## STING1, Stimulator of interferon genes protein, Homo sapiens (entries 1 to 233 of 467)

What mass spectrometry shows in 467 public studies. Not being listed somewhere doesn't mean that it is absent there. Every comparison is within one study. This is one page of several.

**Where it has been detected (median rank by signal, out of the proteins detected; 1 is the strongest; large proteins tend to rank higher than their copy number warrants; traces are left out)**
- AML blasts  rank 240 of 5800 (2 studies, 71 to 420)
- peripheral blood AML blasts  rank 330 of 5500 (1 study)
- peripheral blood leukemia cells  rank 350 of 5600 (3 studies, 250 to 730)
- peripheral blood leukocytes  rank 360 of 4100 (1 study)
- acute myeloid leukemia cells  rank 450 of 4300 (1 study)
- leukemic stem/progenitor cells  rank 620 of 7800 (1 study)
- monocytes (Homo sapiens with Zika virus)  rank 390 of 2800 (1 study)
- bile duct  rank 550 of 4600 (1 study)
- hepatic stellate cells  rank 660 of 6400 (1 study)
- skin mast cells  rank 510 of 2900 (1 study)
- OCI-AML5 cells  rank 740 of 5900 (1 study)
- monocytes  rank 530 of 2900 (4 studies, 390 to 960)
- adipose tissue mast cells  rank 550 of 3000 (1 study)
- mobilized peripheral blood CD34+ cells  rank 990 of 8300 (1 study)
- low-density neutrophils  rank 650 of 3200 (1 study)
- kidney endothelial cells  rank 1100 of 8500 (1 study)
- bone marrow  rank 790 of 3800 (2 studies, 590 to 1000)
- lung endothelial cells  rank 1200 of 8500 (1 study)
- ML-2 cells  rank 1000 of 5800 (1 study)
- stem cell-derived cardiomyocyte aggregates  rank 840 of 4000 (1 study)
- OCI-AML2 cells  rank 1000 of 5200 (2 studies, 750 to 1300)
- lung microvascular endothelial cells  rank 950 of 4600 (1 study)
- cardiac endothelial cells  rank 1300 of 8400 (1 study)
- MEG-01 cells  rank 1200 of 7300 (2 studies, 900 to 1600)
- bone marrow plasma cells  rank 960 of 4400 (2 studies, 900 to 1000)
- iris  rank 770 of 2800 (1 study)
- blood outgrowth endothelial cells  rank 1300 of 8300 (1 study)
- CD34+ hematopoietic stem/progenitor cells  rank 1300 of 7000 (1 study)
- liver sinusoidal endothelial cells  rank 1300 of 6800 (1 study)
- MM6 cells  rank 1200 of 5900 (1 study)
- honeycomb cyst airway  rank 950 of 3500 (1 study)
- CD34+ bone marrow cells  rank 1000 of 4100 (1 study)
- synovial fibroblasts  rank 1300 of 6000 (1 study)
- peripheral blood mononuclear cells  rank 1300 of 6100 (4 studies, 1200 to 2700)
- CD4+ T cells  rank 1400 of 7700 (3 studies, 1200 to 2200)
- vertebra  rank 1300 of 5700 (1 study)
- induced regulatory T cells  rank 1000 of 3500 (1 study)
- Mono-Mac-6 cells  rank 1300 of 6000 (1 study)
- Capan-2 cells  rank 1200 of 4900 (1 study)
- PNT1A cells  rank 1300 of 5300 (1 study)
- blood neutrophils  rank 1100 of 4000 (7 studies, 800 to 1300)
- bronchoalveolar lavage fluid  rank 1200 of 4600 (1 study)
- MOLM-13 cells  rank 1300 of 4800 (4 studies, 1100 to 1500)
- meninges  rank 1000 of 3100 (1 study)
- olfactory mucosa  rank 1100 of 3300 (1 study)
- brain endothelial cells  rank 1700 of 8500 (1 study)
- lung airway cells  rank 720 of 1500 (1 study)
- intestine  rank 940 of 2600 (1 study)
- small airway  rank 960 of 2600 (1 study)
- activated CD4+ T cells  rank 1100 of 3400 (1 study)
- aortic endothelial cells  rank 1500 of 6100 (2 studies, 1000 to 1900)
- tonsil  rank 1100 of 3600 (2 studies, 930 to 1300)
- air-liquid interface bronchial epithelial cultures (Homo sapiens with Rhinovirus C)  rank 830 of 1900 (1 study)
- liver endothelial cells  rank 1800 of 8400 (1 study)
- iPSC-derived macrophages  rank 1600 of 7200 (2 studies, 1500 to 1800)
- skin tumor  rank 1600 of 6500 (1 study)
- T cells  rank 1300 of 4200 (6 studies, 780 to 1900)
- HFFF2 cells  rank 1600 of 6700 (1 study)
- MV4-11 cells  rank 1600 of 6300 (6 studies, 690 to 1800)
- cancer-associated fibroblasts  rank 1600 of 6700 (2 studies, 1400 to 1900)
- AML cells  rank 1500 of 5800 (4 studies, 250 to 2000)
- bone marrow mesenchymal stromal cells  rank 1400 of 4800 (2 studies, 960 to 1800)
- regulatory T cells  rank 1100 of 3100 (1 study)
- memory T cells  rank 1500 of 5500 (1 study)
- Ewing sarcoma cells  rank 1700 of 7300 (1 study)
- thoracic aorta  rank 1700 of 6800 (1 study)
- prostate cancer organoids  rank 1700 of 7100 (1 study)
- dermal fibroblasts  rank 1500 of 5300 (8 studies, middle half 1100 to 2100)
- CD4+CCR6+ T cells  rank 1500 of 5000 (1 study)
- skull  rank 1300 of 4200 (2 studies, 1300 to 1400)
- CD8+ CAR-T cells  rank 1700 of 6400 (1 study)
- THP-1 cells (Homo sapiens with Semliki Forest virus)  rank 1500 of 4900 (1 study)
- cardiac fibroblasts  rank 1200 of 3200 (2 studies, 860 to 1500)
- epidermis  rank 900 of 1900 (1 study)
- thyroid  rank 930 of 1900 (1 study)
- fibroblasts  rank 1600 of 5700 (6 studies, 780 to 3800)
- dermis  rank 1100 of 2500 (2 studies, 840 to 1300)
- CD8+ T cell clones  rank 1100 of 2800 (1 study)
- nasal epithelium ALI culture (Homo sapiens with Severe acute respiratory syndrome coronavirus 2)  rank 1400 of 4300 (1 study)
- liver metastasis  rank 1800 of 7000 (1 study)
- nasal epithelium ALI culture  rank 1400 of 4300 (1 study)
- LPS141 cells  rank 1800 of 6600 (1 study)
- naive T cells  rank 1600 of 5400 (1 study)
- skin fibroblasts  rank 1400 of 4100 (9 studies, middle half 1200 to 1900)
- conventional CD4+ T cells  rank 1200 of 3000 (1 study)
- CD3+ T cells  rank 1200 of 3100 (1 study)
- OCI-AML3 cells  rank 1500 of 4300 (3 studies, 1400 to 1500)
- skin-derived mast cells  rank 1400 of 4100 (1 study)
- gingival epithelial cells  rank 760 of 1100 (1 study)
- skeletal muscle myotubes  rank 1300 of 3400 (2 studies, 1300 to 1400)
- BT40 cells  rank 1600 of 4600 (1 study)
- esophagus  rank 1000 of 1900 (3 studies, 690 to 1200)
- pancreatic tumor epithelium  rank 1300 of 3200 (1 study)
- CD4+ CAR-T cells  rank 1700 of 5100 (1 study)
- EOL-1 cells  rank 1800 of 5900 (1 study)
- SKM-1 cells  rank 1800 of 6000 (1 study)
- sputum  rank 1200 of 2600 (1 study)
- HFFF-TERT fibroblasts (Homo sapiens with Vaccinia virus)  rank 2000 of 6900 (2 studies, 1800 to 2200)
- mesenchymal stem cells  rank 1600 of 4800 (4 studies, 1300 to 2900)
- H441 cells  rank 2100 of 7700 (2 studies, 1900 to 2300)
- H460 cells  rank 1900 of 6500 (1 study)
- HFFF-TERT fibroblasts  rank 2000 of 6900 (2 studies, 1700 to 2300)
- kidney  rank 1500 of 3700 (2 studies, 700 to 2300)
- carotid atherosclerotic plaque  rank 1600 of 4400 (1 study)
- coronary artery endothelial cells  rank 1700 of 4800 (1 study)
- giant cell tumor of bone cells  rank 2100 of 7000 (1 study)
- endothelial colony forming cells  rank 2300 of 8300 (1 study)
- intermediate monocytes  rank 1600 of 4100 (1 study)
- UPMD2 cells  rank 1400 of 3200 (1 study)
- pelvis  rank 1900 of 5400 (1 study)
- Tig120 fibroblasts  rank 1500 of 3500 (1 study)
- interventricular septum  rank 1900 of 5400 (1 study)
- right atrial appendage  rank 1600 of 3900 (1 study)
- HBLAK cells  rank 1300 of 2400 (1 study)
- iPSC-derived endothelial cells  rank 2100 of 6700 (1 study)
- HSMM-C3 cells  rank 1600 of 4100 (1 study)
- colorectal tumor  rank 2000 of 6100 (3 studies, 1800 to 4100)
- myocardium  rank 2000 of 6000 (1 study)
- lung  rank 1500 of 3200 (8 studies, middle half 1200 to 1900)
- endothelial cells  rank 1700 of 4300 (1 study)
- lung tumor  rank 1800 of 4700 (5 studies, 1500 to 1800)
- THP-1 cells  rank 1900 of 5500 (14 studies, middle half 1600 to 2300)
- NB4 cells  rank 1800 of 4900 (2 studies, 380 to 3300)
- heart  rank 1700 of 4300 (2 studies, 1200 to 2300)
- differentiated neurons  rank 1500 of 3200 (1 study)
- placenta barrier model  rank 2200 of 7000 (1 study)
- aortic valve  rank 1700 of 3800 (1 study)
- SW1990 cells  rank 2200 of 7000 (1 study)
- HUVEC  rank 2200 of 6500 (5 studies, 880 to 4400)
- myotubes  rank 1600 of 3700 (2 studies, 1300 to 2000)
- epithelium overlying fibroblastic foci  rank 1400 of 2500 (1 study)
- microglia  rank 2300 of 7200 (1 study)
- AsPC-1 cells  rank 2200 of 6700 (1 study)
- pancreatic tumor  rank 2400 of 7600 (3 studies, 1400 to 4000)
- internal thoracic artery endothelial cells  rank 1500 of 3000 (1 study)
- NCI-H660 cells  rank 2700 of 9500 (1 study)
- cardiac microtissue  rank 1600 of 3300 (1 study)
- monocyte-derived macrophages  rank 2000 of 5000 (8 studies, middle half 870 to 2600)
- brain microvascular endothelial cells  rank 2300 of 6500 (2 studies, 2200 to 2400)
- head and neck squamous cell carcinoma tumor  rank 2700 of 9200 (1 study)
- urinary bladder  rank 1900 of 4600 (1 study)
- 3D bone model  rank 1700 of 3300 (1 study)
- Hs 766T cells  rank 1500 of 2700 (1 study)
- colorectal adenoma  rank 2100 of 5200 (2 studies, 1900 to 2300)
- fibroblasts (Homo sapiens with Murine respirovirus)  rank 2500 of 7300 (1 study)
- CD8+ T cells  rank 1500 of 2800 (2 studies, 1400 to 1600)
- pancreas  rank 2300 of 6300 (2 studies, 1500 to 3200)
- N/TERT-1 keratinocytes  rank 2400 of 6900 (1 study)
- limbal epithelial stem cells  rank 1900 of 4100 (1 study)
- K562 cells  rank 2500 of 6900 (13 studies, middle half 2200 to 3300)
- MRC-5 cells (Homo sapiens with Simian adenovirus Y25 with Severe acute respiratory syndrome coronavirus 2)  rank 2300 of 5900 (1 study)
- neutrophils  rank 1700 of 3200 (3 studies, 1300 to 1800)
- HFFF-TERT fibroblasts (Homo sapiens with human cytomegalovirus)  rank 2300 of 5800 (1 study)
- MRC-5 cells  rank 2100 of 4700 (2 studies, 1900 to 2200)
- iPSC-derived cardiomyocytes  rank 1700 of 3300 (5 studies, 1100 to 2500)
- fibroblastic foci  rank 1600 of 2700 (1 study)
- lymph node  rank 1400 of 2000 (1 study)
- KG-1a cells  rank 2300 of 6000 (1 study)
- THP-1 macrophages  rank 2300 of 5500 (5 studies, 2000 to 4200)
- ME-1 cells  rank 2300 of 5800 (1 study)
- left atrium  rank 2200 of 5300 (1 study)
- MCF10A cells  rank 2600 of 7200 (5 studies, 1600 to 4000)
- paraganglioma  rank 1800 of 3500 (1 study)
- Kasumi-1 cells  rank 2200 of 5200 (2 studies, 1700 to 2800)
- osteoblasts  rank 2600 of 7100 (1 study)
- ovarian tumor  rank 2700 of 7300 (3 studies, 2400 to 3200)
- iPSC-derived microglia  rank 2200 of 5000 (2 studies, 1300 to 3100)
- cancer cell lines  rank 2500 of 6600 (1 study)
- cardiac organoids  rank 2200 of 5000 (2 studies, 450 to 4000)
- bronchial epithelial cells  rank 2100 of 4600 (2 studies, 1500 to 2800)
- epithelial cells  rank 1700 of 2900 (1 study)
- dermal lymphatic endothelial cells  rank 2200 of 4600 (1 study)
- pericytes  rank 2500 of 6500 (1 study)
- bone marrow stromal stem cells  rank 1900 of 3700 (1 study)
- TEX cells  rank 2600 of 6800 (1 study)
- mammary xenograft tumor (Homo sapiens with Mus musculus)  rank 2900 of 8300 (1 study)
- colon mucosa  rank 2000 of 4100 (2 studies, 2000 to 2100)
- SIG-M5 cells  rank 2400 of 5800 (1 study)
- A673 cells  rank 2500 of 5900 (2 studies, 2300 to 2600)
- MDA-MB-468 cells  rank 3000 of 8800 (2 studies, 2400 to 3600)
- spleen  rank 1800 of 3200 (1 study)
- U937 cells  rank 2500 of 6100 (4 studies, 2100 to 2700)
- femoral artery  rank 2000 of 3600 (1 study)
- right atrium  rank 2400 of 5200 (2 studies, 2100 to 2600)
- UT-7 cells  rank 2500 of 5900 (1 study)
- NCI-H929 cells  rank 3000 of 8500 (1 study)
- cytotrophoblast progenitor cells  rank 1800 of 2900 (1 study)
- IMR-90 cells  rank 2900 of 7500 (1 study)
- HT-1080 cells  rank 3000 of 8200 (3 studies, 2700 to 4500)
- myospheres  rank 1600 of 2500 (1 study)
- sonicate fluid  rank 1700 of 2700 (1 study)
- trophectoderm stem cells  rank 1800 of 3000 (1 study)
- Jurkat cells  rank 2800 of 6900 (4 studies, 1900 to 3600)
- skin  rank 2100 of 3700 (7 studies, 920 to 2700)
- HFF-1 cells  rank 2300 of 4700 (4 studies, 1700 to 3300)
- craniopharyngioma  rank 2000 of 3600 (1 study)
- PL-21 cells  rank 2600 of 5700 (1 study)
- synovial membrane  rank 2900 of 7000 (1 study)
- heart left ventricle  rank 2800 of 6800 (2 studies, 2800 to 2900)
- bronchial epithelial cells (Homo sapiens with Severe acute respiratory syndrome coronavirus 2)  rank 2500 of 5400 (1 study)
- WI-38 cells  rank 1700 of 2500 (1 study)
- macrophages  rank 2100 of 3600 (2 studies)
- meibomian gland carcinoma cells  rank 2100 of 3800 (1 study)
- lymphoma cell lines  rank 3300 of 9100 (1 study)
- 1BR3-hTERT cells  rank 3000 of 7400 (1 study)
- OPM-2 cells  rank 3200 of 8100 (1 study)
- left ventricle  rank 2700 of 5600 (4 studies, 2600 to 3900)
- umbilical vein endothelial cells  rank 2700 of 5900 (3 studies, 2100 to 2800)
- hTERT RPE-1 cells  rank 3100 of 7800 (2 studies, 2800 to 3500)
- iPSC-derived cardioids  rank 2400 of 4600 (1 study)
- cultured breast cell line  rank 3000 of 6900 (1 study)
- THP-1 cells (Homo sapiens with Mycobacterium marinum)  rank 2000 of 3100 (1 study)
- SD-1 cells  rank 2800 of 5700 (1 study)
- ECRF24 cells  rank 2100 of 3300 (1 study)
- pelvis bone marrow  rank 2700 of 5500 (1 study)
- pericytes (Homo sapiens with Severe acute respiratory syndrome coronavirus 2)  rank 3000 of 6500 (1 study)
- SK-N-SH cells  rank 2200 of 3300 (1 study)
- blood  rank 2200 of 3400 (1 study)
- HFF-1 cells (Homo sapiens with Monkeypox virus)  rank 2100 of 3000 (1 study)
- bronchial epithelial cells (Homo sapiens with Severe acute respiratory syndrome-related coronavirus)  rank 2800 of 5400 (1 study)
- pericytes (Homo sapiens with Human immunodeficiency virus 1 with Severe acute respiratory syndrome coronavirus 2)  rank 3100 of 6500 (1 study)
- SK-N-SH cells (Homo sapiens with Japanese encephalitis virus)  rank 2200 of 3200 (1 study)
- foreskin fibroblasts  rank 2600 of 4800 (1 study)
- pancreatic stroma  rank 2800 of 5300 (1 study)
- HPAF-II cells  rank 2400 of 3800 (2 studies, 1700 to 3100)
- PC-3 cells  rank 3300 of 7500 (3 studies, 2200 to 4400)
- HFF cells infected with parasites (Toxoplasma gondii with Homo sapiens)  rank 2400 of 4000 (1 study)
- organotypic epidermis  rank 3200 of 6700 (1 study)
- HL-60 cells  rank 2400 of 3800 (1 study)
- ovarian carcinoma  rank 2600 of 4400 (1 study)
- SK-N-SH cells (Homo sapiens with West Nile virus)  rank 2200 of 3200 (1 study)
- liver  rank 2700 of 4900 (9 studies, middle half 2600 to 3500)
- placental villi  rank 2200 of 3200 (1 study)